**RNF114, E3 ubiquitin-protein ligase RNF114, Sus scrofa**

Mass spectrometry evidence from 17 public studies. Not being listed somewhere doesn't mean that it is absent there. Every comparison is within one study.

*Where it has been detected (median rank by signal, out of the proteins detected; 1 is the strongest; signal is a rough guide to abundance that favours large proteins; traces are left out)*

* liver; rank 1100 of 5600 (1 study)
* right ventricle; rank 1200 of 5000 (1 study)
* left ventricle; rank 1300 of 5000 (1 study)
* left atrium; rank 1400 of 5200 (1 study)
* right atrium; rank 1400 of 5200 (1 study)
* pancreas; rank 1600 of 6500 (2 studies, 1400 to 1900)
* lung; rank 1400 of 4600 (1 study)
* IPEC-J2 cells; rank 1000 of 2000 (1 study)
* IPEC-J2 cells (Sus scrofa with Salmonella enterica); rank 1100 of 2100 (1 study)
* peripheral blood mononuclear cells; rank 1400 of 2800 (1 study)
* pancreatic ductal organoids; rank 2500 of 8300 (1 study)
* skeletal muscle; rank 1600 of 3000 (1 study)
* heart left ventricle; rank 1900 of 3500 (1 study)
* lung; rank 2500 of 6100 (1 study)
* airway leukocytes; rank 1600 of 2400 (1 study)
* lung lower lobe; rank 2000 of 3200 (1 study)
* granulosa cells; rank 2400 of 4300 (1 study)
* endometrium; rank 2700 of 5100 (1 study)
* longissimus dorsi muscle; rank 2800 of 5100 (1 study)
* duodenum; rank 2400 of 3500 (1 study)